A0A3Q7ENN1, Calreticulin, Solanum lycopersicum

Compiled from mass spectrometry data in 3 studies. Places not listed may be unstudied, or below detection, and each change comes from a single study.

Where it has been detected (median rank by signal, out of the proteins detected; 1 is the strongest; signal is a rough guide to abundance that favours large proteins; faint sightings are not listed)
- stamen [#40 of 2100 (1 study)]
- leaf [#1000 of 2100 (1 study)]

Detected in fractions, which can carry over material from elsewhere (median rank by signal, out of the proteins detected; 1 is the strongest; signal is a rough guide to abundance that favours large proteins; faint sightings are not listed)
- phloem exudate [#180 of 1900 (1 study)]